Title: Clic5 (Chloride intracellular channel protein 5) in Mus musculus

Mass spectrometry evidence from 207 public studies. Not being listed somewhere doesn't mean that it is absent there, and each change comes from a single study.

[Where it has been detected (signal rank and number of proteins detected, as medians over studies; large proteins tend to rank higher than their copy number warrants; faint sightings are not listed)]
• glomerular endothelial cells — rank 81 of 4000 (1 study)
• glomeruli — rank 130 of 9700 (1 study)
• kidney glomerulus — rank 160 of 8800 (1 study)
• lung — rank 150 of 5000 (22 studies, middle half 80 to 220)
• glomerulus — rank 220 of 4200 (5 studies, 34 to 610)
• intestinal epithelial cells — rank 410 of 7300 (1 study)
• lung endothelial cells — rank 190 of 900 (1 study)
• lens fiber cells — rank 430 of 2300 (1 study)
• skeletal muscle endothelial cells — rank 290 of 810 (1 study)
• brain endothelial cells — rank 600 of 3100 (7 studies, 370 to 1400)
• heart endothelial cells — rank 330 of 820 (1 study)
• liver-recruited macrophages — rank 810 of 4600 (1 study)
• bronchoalveolar lavage fluid — rank 530 of 1900 (2 studies)
• small intestine — rank 940 of 5200 (3 studies, 230 to 1100)
• cortical thymic epithelial cells — rank 710 of 2900 (1 study)
• small intestine epithelium — rank 890 of 4200 (2 studies, 530 to 1300)
• lung neutrophils — rank 860 of 3800 (1 study)
• kidney tubules — rank 1200 of 6100 (2 studies, 460 to 1900)
• kidney — rank 1100 of 5100 (25 studies, middle half 1000 to 1500)
• mesangial cells — rank 920 of 3500 (1 study)
• intestine — rank 1200 of 6000 (4 studies, 610 to 1600)
• lung tumor — rank 1100 of 5000 (2 studies, 800 to 1500)
• cardiomyocytes — rank 1200 of 5800 (2 studies, 1200 to 1300)
• urine — rank 420 of 640 (1 study)
• heart infarct border zone — rank 930 of 2900 (1 study)
• ileum — rank 1400 of 6100 (1 study)
• jejunum — rank 1200 of 4500 (4 studies, 460 to 1300)
• brown adipose tissue — rank 1100 of 3800 (12 studies, middle half 910 to 1300)
• neural stem cells — rank 1200 of 4000 (1 study)
• left ventricle — rank 1300 of 4700 (6 studies, 600 to 1700)
• kidney (Mus musculus with Mouse kidney parvovirus) — rank 880 of 2100 (1 study)
• forebrain — rank 1700 of 7600 (1 study)
• podocytes — rank 1500 of 5500 (2 studies, 62 to 3000)
• alveolar type 2 cells — rank 1300 of 3700 (1 study)
• right ventricle — rank 1500 of 4800 (4 studies, 1300 to 1600)
• colonic mucus — rank 840 of 1500 (1 study)
• left atrium — rank 1600 of 5300 (2 studies, 1200 to 2000)
• right atrium — rank 1700 of 5500 (2 studies, 1400 to 1900)
• kidney cortex — rank 920 of 1700 (1 study)
• soleus muscle — rank 1600 of 4800 (5 studies, 1200 to 2000)
• GT1-7 cells — rank 1500 of 4200 (1 study)
• tibialis anterior muscle — rank 1100 of 2400 (2 studies)
• skeletal muscle — rank 1400 of 3700 (12 studies, middle half 1300 to 1800)
• cecum — rank 1600 of 4200 (1 study)
• heart — rank 1500 of 3800 (30 studies, middle half 1300 to 1700)
• muscle-tendon junction — rank 1400 of 3400 (1 study)
• heart left ventricle — rank 1700 of 4600 (4 studies, 1000 to 2800)
• aortic root — rank 1200 of 2400 (1 study)
• intestinal organoids — rank 1700 of 4400 (2 studies, 1400 to 2000)
• diaphragm — rank 2000 of 6100 (1 study)
• lung fibroblasts — rank 2300 of 7100 (1 study)
• distal colon — rank 2100 of 6000 (1 study)
• subcutaneous adipose tissue — rank 2600 of 8700 (1 study)
• gastrocnemius muscle — rank 1600 of 3400 (5 studies, 1100 to 2200)
• adipose tissue — rank 2300 of 6500 (1 study)
• visceral adipose tissue — rank 2700 of 8700 (1 study)
• muscle — rank 1700 of 3500 (1 study)
• quadriceps muscle — rank 1800 of 3700 (2 studies, 1200 to 2400)
• colon — rank 2400 of 6100 (6 studies, 1700 to 5200)
• large intestine — rank 2600 of 7300 (1 study)
• rectus femoris muscle — rank 1600 of 2700 (1 study)
• lens — rank 1800 of 3100 (2 studies, 1500 to 2000)
• epididymal white adipose tissue — rank 2400 of 5500 (4 studies, 1700 to 3600)
• spleen — rank 2900 of 8100 (7 studies, 1500 to 6300)
• spinal cord stem cell cultures — rank 3000 of 7700 (1 study)
• colon epithelial cells — rank 2800 of 6800 (3 studies, 1100 to 3300)
• thymus — rank 3000 of 7900 (2 studies, 2600 to 3500)
• gonadal white adipocytes — rank 3100 of 7600 (1 study)
• proximal colon — rank 2800 of 5900 (1 study)
• pancreatic islets — rank 3200 of 7200 (2 studies, 2800 to 3500)
• aorta — rank 2600 of 4600 (2 studies, 2200 to 3000)
• subcutaneous white adipose tissue — rank 3000 of 6100 (3 studies, 2800 to 3400)
• cortical GFP-negative cells — rank 2700 of 4700 (1 study)
• stomach — rank 3400 of 7400 (2 studies, 2700 to 4100)
• gonadal adipose tissue — rank 3200 of 6400 (1 study)
• thoracic aorta — rank 3800 of 7900 (1 study)
• sublingual gland — rank 2700 of 3900 (1 study)
• T-cell blasts — rank 2800 of 4100 (1 study)
• spinal cord neural stem cells — rank 3300 of 5400 (1 study)
• RAW264.7 cells — rank 3200 of 4900 (1 study)
• hippocampus — rank 3900 of 6800 (3 studies, 3800 to 4500)
• dorsal root ganglion — rank 4500 of 8800 (2 studies, 4200 to 4700)
• astrocytes — rank 3800 of 6200 (1 study)
• colon epithelium (Mus musculus with Citrobacter rodentium) — rank 3900 of 6300 (1 study)
• cortex — rank 4100 of 6700 (1 study)
• brain — rank 4700 of 6700 (2 studies, 4200 to 5200)
• thalamus — rank 6000 of 8800 (1 study)

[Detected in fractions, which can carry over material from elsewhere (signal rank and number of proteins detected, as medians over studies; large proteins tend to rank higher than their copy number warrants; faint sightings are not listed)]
• lung, nuclear extract — rank 67 of 7400 (1 study)
• lung, insoluble fraction — rank 100 of 2000 (1 study)
• lung, soluble fraction — rank 140 of 1900 (1 study)
• brain microvessels, microvascular fragments — rank 360 of 9100 (1 study)
• lung, extracellular vesicles — rank 300 of 2600 (1 study)
• lung, integral membranes — rank 490 of 2200 (1 study)
• intestinal organoids, mitochondria — rank 630 of 2700 (1 study)
• kidney, nuclear extract — rank 1100 of 7200 (1 study)
• dermal microvascular endothelial cells, extracellular vesicles — rank 810 of 3300 (1 study)
• heart, membranes — rank 1300 of 4900 (1 study)

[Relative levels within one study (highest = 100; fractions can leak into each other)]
• left ventricle 100, right ventricle 70, right atrium 51, left atrium 46
• podocytes 100, glomerular endothelial cells 65, mesangial cells 5
• lung 100, heart 35, kidney 28, spleen 26, down to liver 21
• lung 100, kidney 7
• kidney 100, liver 13, brain 11
• lung 100, kidney 18, small intestine 15, heart 12, down to liver 2

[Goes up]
• 12 weeks high-fat diet vs chow diet, in wild type [brown adipose tissue of mice]: 1.5-fold (n=4)
• Bud23 knockout (Mck-Cre) vs Cre-negative littermate control [hearts of 26-day-old Bud23 fl/fl mice]: 2.1-fold (n=3)
• Rbm20 P635L knock-in vs wild type [NP-40 soluble fraction of left ventricles of 14-17 week old mice]: 1.5-fold (n=6)
• Rbm20 R636Q knock-in vs wild type [NP-40 soluble fraction of left ventricles of 14-17 week old mice]: 2.1-fold (n=6)
• hymeglusin vs untreated control [mouse small intestinal organoids grown in culture]: 1.6-fold (n=3)
• differentiated enterocyte-like state (Wnt inhibition with IWP-2) vs crypt-like state (Wnt stimulation with CHIR99021) [mini-gut organoids grown from mouse Lgr5+ intestinal stem cells in Matrigel]: 80-fold (n=3)
• differentiated (Wnt inhibition, IWP-2) vs crypt-like (Wnt stimulation, CHIR99021) [mini-gut organoids grown in Matrigel from mouse Lgr5+ intestinal stem cells]: 85-fold (n=3)
• 4-OHT-induced Cdk8 deletion (Cdk8/19 knockout) vs ethanol vehicle [small intestinal organoids from VillinCreER T2 Cdk8 flox/flox Cdk19 knockout mice]: 2-fold (n=3)
• 4 weeks vs 1 week of age [kidney of C57BL/6J mice]: 2.1-fold (n=10)
• postnatal day 30 vs postnatal day 1, wild type [whole lenses of postnatal day 30 C57BL/6J mice vs whole lenses of postnatal day 1 C57BL/6J mice]: 4.6-fold (n=3)
• CGI-58 ASO vs control ASO, both on CDAHFD [liver of mice fed a choline-deficient, L-amino acid-defined, high-fat diet]: 1.7-fold (n=6)
• hepatocyte Tsc1 knockout vs wild type [livers of adult female mice after 24 h fasting]: 1.8-fold (n=4)
• hepatocyte Tsc1 knockout with RagA GTP vs wild type [livers of adult female mice after 24 h fasting]: 2.8-fold (n=4)
• Adh5 knockout vs wild type, both bleomycin-treated [lung of adult C57BL/6J mice]: 1.3-fold (n=3)
• 450 mOsm/l medium vs 350 mOsm/l control, both at 37 °C [quiescent primary lung fibroblasts from mice, grown to confluence in culture]: 1.4-fold (n=2)
• LPS (100 ng/ml, 24 h) vs untrained [macrophages differentiated in culture from mouse Hoxb8 progenitors with M-CSF]: quantified only in LPS (n=4)
• poly(I:C) (10 µg/ml, 24 h) vs untrained [macrophages differentiated in culture from mouse Hoxb8 progenitors with M-CSF]: quantified only in poly(I:C) (n=4)
• dietary restriction vs ad libitum feeding [small intestinal crypts of young mice]: 1.7-fold (n=4)
• 4 weeks vs 1 week of age [spleen of C57BL/6J mice]: 2.5-fold (n=10)
• cold (5 °C) vs thermoneutral (30 °C), 3 weeks [subcutaneous white adipose tissue of male C57BL/6J mice]: 1.6-fold (n=5)

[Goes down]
• LPS (48 h) vs unchallenged, wild type mice [bronchoalveolar lavage fluid of mice]: 4.8-fold
• LPS (48 h) vs unchallenged, mannose receptor knockout mice [bronchoalveolar lavage fluid of mice]: 4.9-fold
• wild-type C. rodentium-attached cells (6 dpi) vs uninfected [EpCAM+ colonic epithelial cells sorted from distal colon of C57BL/6 mice]: 6-fold (n=3)
• CRM12 C. rodentium-attached cells (6 dpi) vs uninfected [EpCAM+ colonic epithelial cells sorted from distal colon of C57BL/6 mice]: 4.6-fold (n=3)
• wild-type Citrobacter rodentium infection vs uninfected [intestinal epithelial cells isolated from the colon of mice]: 2.8-fold (n=2)
• unilateral ureteral obstruction vs sham operation [kidney of adult mice]: 5.3-fold (n=5)
• anti-THSD7A IgG vs control IgG, in wild-type mice [isolated glomeruli of mice]: 1.5-fold (n=7)
• 4 weeks vs 1 week of age [liver of C57BL/6J mice]: quantified only in 1 week (n=10)
• high-fat diet vs normal chow diet [liver of mice]: 1.6-fold (n=8)
• bleomycin-induced fibrosis at day 28 vs healthy day 0 [lung tissue of mice]: 1.7-fold (n=4)
• bleomycin vs saline, in Vcan heterozygous mice [lung tissue of mice]: 1.9-fold (n=3)
• bleomycin (21 days) vs PBS, in wild type [lung of adult C57BL/6J mice]: 1.7-fold (n=3)
• hormone pellet (8 weeks) vs untreated [prostate tissue of mice]: 9.8-fold (n=7)
• spared nerve injury vs sham surgery, 14 days after [sciatic nerve of 4-week-old male mice]: 2.1-fold (n=6)
• smooth muscle-specific LRP1 knockout vs wild type [superior mesenteric artery of 14-week-old mice]: quantified only in wild type (n=4)
• corneal abrasion (18 h) vs basal, in Pax6+/+ mice [tears of adult female mice]: 2-fold (n=5)

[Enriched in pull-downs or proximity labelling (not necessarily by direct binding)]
• BMAL1 pull-down vs IgG control, ZT4 [chromatin immunoprecipitates from formaldehyde-crosslinked lung of C57BL/6N mice]: 2.3-fold (n=3)

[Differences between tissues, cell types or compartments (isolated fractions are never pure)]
• isolated brain endothelial cells vs full brain tissue [Mus musculus]: 690-fold higher (n=4)
• cTECs vs mTECs [Mus musculus]: 1.8-fold higher (n=3)
• distal vs proximal colon epithelium [Mus musculus]: 2.2-fold higher (n=4)
• kidney vs brain [Mus musculus]: 8.6-fold higher (n=2)
• kidney vs liver, ZT4 [Mus musculus nuclear extract]: quantified only in Kidney ZT4 (n=3)
• kidney vs liver, ZT7 [Mus musculus nuclear extract]: quantified only in Kidney ZT7 (n=3)
• left atrium vs left ventricle [heart tissue of mice]: 2-fold lower (n=3)
• Lgr5-high cells vs Lgr5-low cells [Mus musculus]: 2.6-fold lower (n=12)
• lung vs kidney [Mus musculus]: 12-fold higher (n=3)
• lung vs liver, ZT7 [Mus musculus nuclear extract]: quantified only in Lung ZT7 (n=3)
• lung vs liver, ZT10 [Mus musculus nuclear extract]: 50-fold higher (n=3)
• mesangial cells vs endothelial cells [Mus musculus]: 13-fold lower (n=5)
• epithelial cell-enriched fraction vs whole jejunum tissue [Mus musculus]: 1.8-fold higher (n=9)
• tendon vs muscle-tendon junction [soleus muscle of mice, dissected into parts]: 2.7-fold lower (n=4)